Ran-specific GTPase-activating protein (RANG) in Salmo salar [B9EPI2]

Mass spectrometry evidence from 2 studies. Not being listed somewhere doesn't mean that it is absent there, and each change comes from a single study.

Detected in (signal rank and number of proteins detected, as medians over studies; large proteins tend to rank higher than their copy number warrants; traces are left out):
- skin mucus  no. 560 of 860 (1 study)
- pituitary gland  no. 2500 of 9400 (1 study)
- cerebellum  no. 3200 of 9300 (1 study)
- telencephalon  no. 3300 of 9700 (1 study)
- optic tectum  no. 3500 of 9400 (1 study)
- medulla oblongata  no. 3400 of 9100 (1 study)